# Bordetella pertussis dsbC, Probable thiol:disulfide interchange protein DsbC

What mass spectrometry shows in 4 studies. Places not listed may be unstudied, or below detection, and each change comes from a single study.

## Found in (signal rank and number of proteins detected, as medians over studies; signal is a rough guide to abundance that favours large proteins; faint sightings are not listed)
- cultured cells [no. 700 of 1500 (3 studies, 300 to 880)]

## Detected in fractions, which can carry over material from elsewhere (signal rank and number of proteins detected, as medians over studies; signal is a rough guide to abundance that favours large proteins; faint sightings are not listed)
- cultured cells, culture medium [no. 160 of 710 (1 study)]

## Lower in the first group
- hfq deletion vs wild type, both in iron-depleted medium [Bordetella pertussis Tohama I cultured in Steiner-Scholte medium]: quantified only in WT iron-depleted (n=4)
- iron-depleted vs iron-replete medium, hfq mutant [Bordetella pertussis Tohama I cultured in Steiner-Scholte medium]: quantified only in hfq mutant iron-replete (n=4)
- 50 mM MgSO4 modulating conditions vs non-modulating conditions, in wild type [Bordetella pertussis Tohama I cells grown in Stainer-Scholte medium]: 2.3x (n=5)